GLYMA_04G228400, Sigma 54 modulation/S30EA ribosomal protein C-terminal domain-containing protein, Glycine max

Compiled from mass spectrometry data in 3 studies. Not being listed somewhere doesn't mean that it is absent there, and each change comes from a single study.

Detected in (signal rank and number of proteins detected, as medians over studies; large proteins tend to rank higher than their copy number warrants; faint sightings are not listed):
leaf [rank 820 of 4500 (2 studies, 750 to 880)]
leaf (Glycine max with Tetranychus urticae) [rank 560 of 840 (1 study)]

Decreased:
low phosphate vs high phosphate, in first trifoliate leaves of soybean (Williams 82) seedlings grown hydroponically: quantified only in High phosphate (n=3)
Tetranychus urticae infestation (21 days) vs not infested, in leaves of soybean plants (Glycine max): 4.5× (n=3)